## RHTO_04974, Cold-shock DNA-binding domain containing protein in Rhodotorula toruloides

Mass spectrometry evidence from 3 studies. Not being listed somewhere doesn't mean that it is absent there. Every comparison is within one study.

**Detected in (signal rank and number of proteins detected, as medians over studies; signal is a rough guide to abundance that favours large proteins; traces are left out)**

* cultured cells: #1400 of 2800 (3 studies, 920 to 1800)

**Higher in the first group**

* Rhodotorula toruloides cells grown on xylose in batch bioreactors | 120 h stationary phase vs 48 h exponential phase | 2-fold (n=3)
* Rhodotorula toruloides cells grown on xylose in batch bioreactors | 168 h late stationary phase vs 48 h exponential phase | 2.1-fold (n=3)